Title: Mus musculus Pbxip1 – Pre-B-cell leukemia transcription factor-interacting protein 1

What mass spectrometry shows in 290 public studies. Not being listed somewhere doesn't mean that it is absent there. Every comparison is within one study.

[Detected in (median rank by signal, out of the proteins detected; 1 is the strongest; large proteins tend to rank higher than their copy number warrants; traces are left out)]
diaphragm	#310 of 6100 (1 study)
muscle	#340 of 3500 (3 studies, 190 to 530)
flexor digitorum brevis muscle	#250 of 1700 (1 study)
extensor digitorum longus muscle	#380 of 3400 (2 studies, 240 to 520)
quadriceps muscle	#390 of 3100 (3 studies, 320 to 640)
triceps brachii muscle	#320 of 2000 (1 study)
gastrocnemius muscle	#430 of 3100 (6 studies, 340 to 660)
cortical astrocytes	#700 of 6500 (1 study)
skeletal muscle	#490 of 3000 (18 studies, middle half 350 to 550)
aortic root	#450 of 2400 (1 study)
podocytes	#800 of 7400 (1 study)
thoracic aorta	#890 of 7900 (1 study)
rectus femoris muscle	#520 of 2700 (1 study)
tibialis anterior muscle	#500 of 1900 (4 studies, 400 to 590)
spinal cord neural stem cells	#840 of 5400 (1 study)
skin fibroblasts	#860 of 5400 (1 study)
fibroblasts	#1100 of 7900 (1 study)
skeletal muscle fibers	#480 of 1500 (3 studies, 290 to 610)
cerebral microvessels	#660 of 2300 (1 study)
subcutaneous adipose tissue	#1300 of 8700 (1 study)
C2C12 myotubes	#890 of 3700 (4 studies, 370 to 2300)
soleus muscle	#960 of 4200 (7 studies, 330 to 1100)
aortic arch	#620 of 1700 (1 study)
large intestine	#1300 of 7300 (1 study)
colon epithelium (Mus musculus with Citrobacter rodentium)	#1200 of 6300 (1 study)
lymph node fibroblastic reticular cells	#900 of 2800 (1 study)
superior mesenteric artery	#850 of 2400 (1 study)
muscle-tendon junction	#1100 of 3400 (1 study)
aorta	#1200 of 4000 (4 studies, 550 to 1400)
neural stem cells	#1000 of 2700 (2 studies, 570 to 1500)
pulmonary artery smooth muscle cells	#1000 of 2200 (1 study)
pericytes	#1600 of 5000 (1 study)
J774A.1 cells	#1800 of 5900 (1 study)
astrocytes	#1900 of 6800 (2 studies, 1000 to 2800)
primary myoblasts	#1600 of 5000 (2 studies, 1400 to 1800)
visceral adipose tissue	#1800 of 6400 (2 studies, 1300 to 2300)
tenocytes	#1900 of 6200 (1 study)
calvarial osteoblasts	#1700 of 4800 (1 study)
granulosa cells	#1400 of 3200 (1 study)
right atrium	#1800 of 5500 (2 studies, 1700 to 2000)
intestine	#2200 of 7800 (2 studies, 2100 to 2400)
left atrium	#1900 of 5300 (2 studies, 1700 to 2100)
embryonic fibroblasts	#2100 of 6600 (16 studies, middle half 1500 to 2800)
Hoxb8-derived neutrophils	#1600 of 3900 (1 study)
back skin	#1600 of 3600 (1 study)
brown adipose tissue	#2100 of 6000 (5 studies, 810 to 4200)
heart left ventricle	#1900 of 5000 (3 studies, 1500 to 2500)
mixed forebrain culture	#1600 of 3300 (1 study)
kidney glomerulus	#2600 of 8800 (1 study)
colon epithelial cells	#2300 of 6800 (3 studies, 2000 to 2900)
glomerulus	#2500 of 7400 (2 studies, 2300 to 2600)
colon	#2000 of 4800 (7 studies, 690 to 2800)
forebrain	#2500 of 7600 (1 study)
C2C12 cells	#2300 of 6100 (2 studies, 2100 to 2600)
induced regulatory T cells	#1900 of 3800 (1 study)
heart	#2100 of 4400 (21 studies, middle half 1400 to 2400)
stomach	#2700 of 7700 (3 studies, 920 to 2800)
gonadal adipose tissue	#2500 of 6400 (1 study)
activated B cells	#2900 of 7800 (2 studies, 1800 to 4000)
spinal cord stem cell cultures	#2300 of 4900 (1 study)
blood basophils	#2000 of 3700 (1 study)
tendon	#2000 of 3600 (1 study)
lung	#2600 of 6300 (14 studies, middle half 2500 to 3900)
right ventricle	#2400 of 4900 (3 studies, 2100 to 2800)
muscle stem cells	#2600 of 5900 (2 studies, 1800 to 3400)
forepaw	#2000 of 3500 (1 study)
lung neutrophils	#2200 of 4000 (2 studies, 1900 to 2500)
spinal cord macrophages	#3200 of 8400 (1 study)
left ventricle	#2400 of 4800 (5 studies, 1500 to 2900)
small intestine	#2700 of 6000 (2 studies, 1400 to 4000)
pelvis	#2800 of 6100 (1 study)
cortico-hippocampal neurons	#2200 of 3800 (1 study)
mast cells	#2900 of 6600 (1 study)
mammary xenograft tumor (Homo sapiens with Mus musculus)	#3200 of 8100 (1 study)
cultured microglia	#3000 of 7000 (1 study)
bone marrow neutrophils	#2300 of 4000 (3 studies, 1000 to 2400)
femur	#2900 of 6200 (1 study)
glomeruli	#3700 of 9700 (1 study)
forearm bone	#3000 of 6400 (1 study)
nucleus pulposus	#2500 of 4300 (1 study)
cardiac outflow tract	#3000 of 6200 (1 study)
striatum	#3500 of 8300 (2 studies, 1900 to 5000)
bone marrow-derived dendritic cells	#2200 of 3200 (1 study)
epididymal white adipose tissue	#2500 of 4400 (1 study)
lung fibroblasts	#3300 of 7100 (1 study)
brain endothelial cells	#2700 of 4900 (4 studies, 2000 to 3300)
B16 cells	#2900 of 5600 (1 study)
submandibular gland	#2400 of 3900 (1 study)
cortical GFP-negative cells	#2700 of 4700 (1 study)
pancreatic islets	#3700 of 8400 (3 studies, 2700 to 4400)
sperm	#2800 of 4700 (2 studies, 2100 to 3500)
cortical cultures	#2700 of 4200 (1 study)
MutuDC cells	#3300 of 6400 (1 study)
brain	#3600 of 7500 (10 studies, middle half 2800 to 5100)
sublingual gland	#2600 of 3900 (1 study)
bone marrow	#3300 of 6200 (3 studies, 440 to 3300)
hippocampal neurons	#3600 of 7300 (2 studies, 3200 to 4000)
Paneth cells (Mus musculus with Salmonella enterica)	#2800 of 4600 (1 study)
MEF cells	#3000 of 5100 (1 study)
bone marrow-derived macrophages	#3600 of 7000 (4 studies, 2100 to 4500)
ovary	#3800 of 7900 (1 study)
thalamus	#4000 of 8800 (1 study)
colon (Mus musculus with Citrobacter rodentium)	#2900 of 4700 (1 study)
blood myeloid cells	#3300 of 6000 (1 study)
cerebellum	#3600 of 6900 (3 studies, 3100 to 3900)
kidney	#3600 of 6800 (5 studies, 2500 to 5400)
ML-1 cells	#3700 of 7000 (1 study)
hippocampus	#3800 of 7300 (6 studies, 2500 to 5400)
CD8+ T cells	#3700 of 7100 (3 studies, 3300 to 4200)
kidney tubules	#3600 of 6600 (1 study)
distal colon	#3500 of 6000 (1 study)
natural killer cells	#3000 of 4600 (2 studies, 2900 to 3100)
Paneth cells	#3100 of 4600 (1 study)
hematopoietic progenitor cells	#3700 of 6600 (1 study)
mIMCD3 cells	#3300 of 5400 (1 study)
cerebral cortex	#3800 of 7100 (4 studies, 1600 to 5300)
liver-recruited macrophages	#3100 of 4600 (1 study)
peritoneal exudate cells	#3200 of 4700 (1 study)
RAW264.7 cells	#3600 of 6200 (1 study)
activated CD4+ T cells	#3200 of 4800 (1 study)
testis	#4600 of 8900 (2 studies, 4200 to 5000)
proximal colon	#3800 of 5900 (1 study)
microglia	#4200 of 7000 (5 studies, 3200 to 4500)
spleen	#4700 of 8400 (4 studies, 2900 to 5800)
ileum	#4000 of 6100 (1 study)
CD4+ T cells	#4300 of 7200 (4 studies, 4000 to 5400)
dorsal root ganglion	#4500 of 7600 (2 studies, 2500 to 6400)
subcutaneous white adipose tissue	#4000 of 6100 (3 studies, 2700 to 4600)
hypothalamus	#4100 of 6300 (3 studies, 3900 to 4700)
retina	#4500 of 7300 (3 studies, 3800 to 5000)
bone marrow inflammatory monocytes	#4300 of 6700 (1 study)
adipose tissue	#4400 of 6500 (1 study)
Hepa 1-6 cells	#4900 of 7800 (1 study)
B cells	#4700 of 7000 (2 studies, 4500 to 4900)
sciatic nerve	#4800 of 7200 (3 studies, 3400 to 4800)
hepatoma cells	#5300 of 8600 (1 study)
Th2 cells	#4800 of 7200 (2 studies, 4700 to 4900)
intestinal epithelial cells	#5000 of 7300 (1 study)
T cells	#5200 of 7400 (1 study)
IMG microglial cells	#5500 of 8100 (1 study)
liver	#5500 of 7800 (5 studies, 3000 to 6800)
primary neurons	#6400 of 9200 (1 study)

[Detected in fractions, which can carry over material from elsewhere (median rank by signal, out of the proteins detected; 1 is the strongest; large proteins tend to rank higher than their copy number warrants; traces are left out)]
skeletal muscle, integral membranes	#84 of 1100 (1 study)
triceps brachii muscle, soluble fraction	#110 of 720 (1 study)
skeletal muscle, soluble fraction	#280 of 3100 (1 study)
gastrocnemius muscle, soluble fraction	#410 of 4300 (1 study)
skeletal muscle, myofibrillar fraction	#320 of 1100 (1 study)
primary myoblasts, cytoplasm	#820 of 3800 (1 study)
heart, membranes	#1000 of 4900 (1 study)
J774 macrophages, light membranes	#810 of 3100 (1 study)
embryonic fibroblasts, membranes	#1100 of 3700 (1 study)
bone marrow, membranes	#1900 of 8500 (1 study)
mesothelial cells, membranes	#1700 of 6000 (1 study)

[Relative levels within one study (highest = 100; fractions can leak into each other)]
skeletal muscle 100, muscle-tendon junction 69, tendon 30
cultured microglia 100, microglia 25, BV-2 cells 13
brain 100, kidney 79, liver 41
skeletal muscle 100, stomach 46, large intestine 30, heart 28, down to liver 5

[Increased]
Lactobacillus reuteri lysate vs untreated, day 8 of differentiation [3T3-L1 adipocytes differentiated in culture]: 3.3x (n=4)
germ-free vs conventional microbiota [cecum of adult female C57BL/6J mice]: 2.9x (n=7)
wild-type C. rodentium-attached cells (6 dpi) vs uninfected [EpCAM+ colonic epithelial cells sorted from distal colon of C57BL/6 mice]: 1.7x (n=3)
CRM12 C. rodentium-attached cells (6 dpi) vs uninfected [EpCAM+ colonic epithelial cells sorted from distal colon of C57BL/6 mice]: 1.8x (n=3)
Ctu1 knockout vs control, both with 50 nM rapamycin [mouse EPP2 pancreatic cancer cells with doxycycline-induced Cas9]: 2.1x (n=5)
Elp3 knockout vs control, both with 50 nM rapamycin [mouse EPP2 pancreatic cancer cells with doxycycline-induced Cas9]: 1.9x (n=5)
50 nM rapamycin (40 h) vs DMSO in Ctu1 knockout cells [mouse EPP2 pancreatic cancer cells with doxycycline-induced Cas9]: 1.7x (n=5)
50 nM rapamycin (40 h) vs DMSO in Elp3 knockout cells [mouse EPP2 pancreatic cancer cells with doxycycline-induced Cas9]: 1.7x (n=5)
cardiomyocyte Rhot1/2 knockout vs control, at 4 weeks of age [left ventricular heart tissue of mice with cardiomyocyte-selective Rhot1/2 deletion or controls]: 1.3x (n=6)
6-AN/Cys@ZIF-8 (24 h) vs untreated [mouse Hepa1-6 hepatoma cells]: 1.7x (n=4)
day 4 neutrophils vs day 0 progenitors, control cells [neutrophils differentiated from mouse Hoxb8 cells for 4 days vs mouse Hoxb8 cell-derived progenitors, before differentiation]: 19x (n=3)
wild-type Citrobacter rodentium infection vs uninfected [intestinal epithelial cells isolated from the colon of mice]: 1.9x (n=2)
hepatocyte-specific Atg7 knockout vs control [cytoplasmic fraction of livers from 3-month-old C57BL/6 mice]: 5.2x
C26 tumour-bearing cachexia vs PBS control, both vehicle-treated [liver of adult male CD2F1 mice]: 1.5x (n=4)
bleomycin vs saline, in Vcan heterozygous mice [lung tissue of mice]: 1.7x (n=3)
450 mOsm/l medium vs 350 mOsm/l control, both at 37 °C [quiescent primary lung fibroblasts from mice, grown to confluence in culture]: 1.8x (n=2)
Neisseria OMVs (50 µg/mL, 24 h) vs PBS [mouse macrophages in culture]: 2.2x (n=3)
IL-4 vs untreated [cultured primary mouse mast cells]: 1.8x (n=4)
IgE and IL-4 vs untreated [cultured primary mouse mast cells]: 2x (n=4)
osmotic stress (sucrose 450 mosm/L, 24 h) vs control medium, both mock transfected [mouse embryonic fibroblast (MEF) cells]: 2.4x (n=5)
osmotic stress (sucrose 450 mosm/L, 24 h) vs control medium, both Bpgm knockdown [mouse embryonic fibroblast (MEF) cells]: 2.2x (n=5)
tirapazamine-resistant subline (kept in 5 µM tirapazamine) vs parental line [mouse MH22a hepatoma cells]: 1.8x (n=3)
cerulein-induced acute pancreatitis vs sham [pancreas of mice]: 2.2x (n=6)
beta-cell Vps41 knockout vs floxed control [pancreatic islets of female mice]: 6.7x (n=3)
ERK inhibitor (24 h) vs DMSO [primary myoblasts isolated from mouse gastrocnemius muscle and expanded in culture]: 2.9x (n=3)
homozygous R349P desmin knock-in vs wild type, type IIa fibers [laser-microdissected type IIa fibers of soleus and tibialis anterior muscle from mice]: 2.5x (n=3)

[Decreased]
Eif4a1 knockout vs wild type [splenic B cells from Cd23-cre mice activated for 24 h on CD40L-expressing feeder cells with IL-4]: 3.4x (n=3)
obese vs lean mice, ultracentrifugation-isolated AdEVs [adipocyte-derived extracellular vesicles from epididymal white adipose tissue of male C57BL/6J mice, isolated by ultracentrifugation]: 1.5x (n=4)
high-fat diet vs normal chow diet [aorta arch of adult male Ldlr-/- mice]: 2x (n=5)
high-fat diet vs regular chow diet, 6 months [aorta of Ldlr-deficient mice]: 3.6x (n=4)
LmnaG609G/G609G progeria (Mmp13+/+) vs wild type [aortic arch of 10-week-old mice (formalin-fixed, paraffin-embedded)]: 1.7x (n=5)
activated vs naive [primary B cells from mouse lymph nodes]: 1.6x (n=3)
anti-CD40 (40 h) vs naive [B cells purified from lymph nodes of adult C57BL/6 mice]: 2.1x (n=3)
anti-CD40 + IL-4 (40 h) vs naive [B cells purified from lymph nodes of adult C57BL/6 mice]: 2.4x (n=3)
anti-IgM (40 h) vs naive [B cells purified from lymph nodes of adult C57BL/6 mice]: 2.8x (n=3)
anti-IgM + anti-CD40 (40 h) vs naive [B cells purified from lymph nodes of adult C57BL/6 mice]: 3.8x (n=3); this study has 2 more such comparisons
sorafenib vs DMSO [C2C12 mouse myotubes]: 2.1x (n=3)
late G1 (high phospho-Rb) vs G0/early G1 (low phospho-Rb) [activated OT-1 CD8 T cells expanded in culture from mouse lymph nodes, fixed and sorted by cell cycle phase]: 1.8x (n=3)
day 3 vs day 0 of reprogramming, wild-type [mouse embryonic fibroblasts and early iPSC colonies during reprogramming with Yamanaka factors]: 2.2x (n=3)
day 3 vs day 0 of reprogramming, CYLD-deficient [mouse embryonic fibroblasts and early iPSC colonies during reprogramming with Yamanaka factors]: 2.1x (n=3)
LPS (24 h) vs untreated, in Kdm5b knockout cells [immortalized adult-derived mouse microglial (IMG) cells]: 1.7x (n=3)
Mycobacterium tuberculosis infection (MOI 5, 24 h) vs uninfected [J774.2 mouse macrophage cells]: 1.9x (n=3)
GCN2iB vs DMSO, in normal arginine medium [mouse MBEC4 brain microvascular endothelial cells]: 1.7x (n=3)
24 h 2D culture of primary hepatocytes vs whole liver [primary hepatocytes isolated from liver of adult male C57BL/6NTac mice and 2D-cultured vs liver of adult male C57BL/6NTac mice]: 2.7x (n=8)
round spermatids vs late diplotene spermatocytes [sorted male germ cells from mouse testis]: 3.3x (n=3)
imiquimod with vehicle gel vs vehicle gel only [back skin of adult mice]: 1.6x (n=6)
high-fat diet vs control diet [subcutaneous white adipose tissue of adult male C57BL/6 mice]: 6.6x (n=6)
smooth muscle-specific LRP1 knockout vs wild type [superior mesenteric artery of 14-week-old mice]: 2x (n=4)

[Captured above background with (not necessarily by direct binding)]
anti-EZH2 pull-down vs IgG control [immunoprecipitates from the cytoplasmic fraction of mouse B16 melanoma cells]: quantified only in EZH2 IP (n=3)
biotin added vs no biotin, after yeast cell uptake [streptavidin pull-downs from mouse MuTuDC dendritic cells expressing TurboID-IRAP]: quantified only in with biotin (n=4)

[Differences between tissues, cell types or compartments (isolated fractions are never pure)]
left atrium vs left ventricle [heart tissue of mice]: 1.5x higher (n=3)
liver vs brain [Mus musculus]: 2.5x lower (n=2)
right atrium vs right ventricle [heart tissue of mice]: 1.7x higher (n=3)
type IIb vs type I fibers [myosin-heavy-chain-immunolabeled, laser-microdissected skeletal muscle fibers from soleus and tibialis anterior of wild-type mice]: 3.3x higher (n=15)
type IIx vs type I fibers [myosin-heavy-chain-immunolabeled, laser-microdissected skeletal muscle fibers from soleus and tibialis anterior of wild-type mice]: 1.7x higher (n=13)
type IIx vs type IIb fibers [myosin-heavy-chain-immunolabeled, laser-microdissected skeletal muscle fibers from soleus and tibialis anterior of wild-type mice]: 1.6x lower (n=13)
tendon vs central muscle [soleus muscle of mice, dissected into parts]: 3.3x lower (n=4)
tendon vs muscle-tendon junction [soleus muscle of mice, dissected into parts]: 2.4x lower (n=4)

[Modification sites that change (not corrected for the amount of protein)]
S142 phosphorylation (Q3TVI8): CIDD-0150612 vs vehicle, both on a high-fat diet with insulin challenge [liver of mice]: 1.8x higher (n=9)
S142 and/or S143 and/or S144 phosphorylation (Q3TVI8): 450 mOsm/l medium vs 350 mOsm/l control, both at 37 °C [quiescent primary lung fibroblasts from mice, grown to confluence in culture]: 1.6x higher (n=2)
S164 phosphorylation (Q3TVI8): TrkC D240A;D242A knock-in vs wild type [cortex of 4-6 week-old mice]: 1.3x lower (n=4)
S164 phosphorylation (Q3TVI8): HBSS starvation (1 h) vs fed DMEM, in ULK1-re-expressing cells [ULK1/ULK2 double knockout mouse embryonic fibroblasts]: 1.9x lower (n=5)
S164 phosphorylation (Q3TVI8): human ULK1 re-expression vs vector control, both starved in HBSS [ULK1/ULK2 double knockout mouse embryonic fibroblasts]: 2.2x lower (n=5)
S164 phosphorylation (Q3TVI8): 450 mOsm/l medium vs 350 mOsm/l control, both at 37 °C [quiescent primary lung fibroblasts from mice, grown to confluence in culture]: 3.2x higher (n=2)
T148 phosphorylation (Q3TVI8): 450 mOsm/l medium vs 350 mOsm/l control, both at 37 °C [quiescent primary lung fibroblasts from mice, grown to confluence in culture]: 1.8x higher (n=2)